Drosophila melanogaster Thioredoxin domain-containing protein 5 homolog (prtp)

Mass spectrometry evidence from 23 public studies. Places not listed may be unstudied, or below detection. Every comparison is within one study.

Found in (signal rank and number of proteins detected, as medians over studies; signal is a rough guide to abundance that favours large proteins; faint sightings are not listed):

- midgut [no. 120 of 1400 (3 studies, 120 to 800)]
- S2R+ cells [no. 430 of 4200 (1 study)]
- embryo [no. 260 of 1600 (1 study)]
- prepupa [no. 570 of 6900 (1 study)]
- S2 cells [no. 260 of 1400 (1 study)]
- larva [no. 520 of 5100 (2 studies, 470 to 580)]
- S2 cells (Drosophila melanogaster with Cricket paralysis virus) [no. 270 of 1400 (1 study)]
- head [no. 560 of 4600 (4 studies, 280 to 1600)]
- testis [no. 680 of 5700 (1 study)]
- male accessory gland [no. 410 of 1500 (1 study)]
- flight muscle [no. 540 of 2200 (1 study)]
- whole body [no. 900 of 3100 (3 studies, 510 to 970)]
- trachea [no. 450 of 700 (1 study)]
- female reproductive tract [no. 780 of 1700 (1 study)]

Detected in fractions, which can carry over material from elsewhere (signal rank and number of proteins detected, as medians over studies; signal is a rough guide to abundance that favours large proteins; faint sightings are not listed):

- S2 cells, lipid droplets [no. 320 of 4100 (1 study)]
- L2-4 cells, membranes [no. 380 of 3900 (1 study)]
- L2-4 cells, soluble nuclear extract [no. 680 of 3800 (1 study)]
- L2-4 cells, cytoplasm [no. 650 of 3300 (1 study)]
- brain, mitochondria [no. 520 of 2000 (1 study)]
- L2-4 cells, chromatin [no. 760 of 3400 (1 study)]

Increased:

- P. entomophila infection (16 h) vs uninfected [dissected guts of adult female Drosophila melanogaster]: 2.4x (n=5)

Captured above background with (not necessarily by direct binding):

- Golgi Mgat2-TurboID vs cytosolic V5-TurboID labeling [NeutrAvidin pull-downs of biotinylated proteins from fat body of Drosophila melanogaster larvae 6 h after wing imaginal disc ablation]: 54x (n=3)
- ER BirA*G3-ER vs cytosolic V5-TurboID labeling [NeutrAvidin pull-downs of biotinylated proteins from fat body of Drosophila melanogaster larvae 6 h after wing imaginal disc ablation]: 81x (n=3)
- Golgi Mgat2-TurboID vs lacZ without TurboID [NeutrAvidin pull-downs of biotinylated proteins from fat body of Drosophila melanogaster larvae 6 h after wing imaginal disc ablation]: 180x (n=3)
- Golgi Mgat2-TurboID vs cytosolic V5-TurboID labeling [NeutrAvidin pull-downs of biotinylated proteins from fat body of Drosophila melanogaster larvae 0 h after wing imaginal disc ablation]: quantified only in Golgi Mgat2-TurboID (n=3); this study has 4 more such comparisons
- dSTING-MiniTurbo pull-down vs EGFP control [streptavidin pull-downs of biotinylated proteins from Drosophila S2 cells]: 5.2x (n=6)